## Kryptolebias marmoratus ATP synthase subunit epsilon, mitochondrial (XP_017273128.1)

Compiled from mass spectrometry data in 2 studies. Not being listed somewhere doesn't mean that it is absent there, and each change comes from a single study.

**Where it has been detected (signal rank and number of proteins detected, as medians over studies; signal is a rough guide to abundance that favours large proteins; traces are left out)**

forebrain [#440 of 1200 (1 study)]
brain [#380 of 810 (1 study)]
liver [#420 of 800 (1 study)]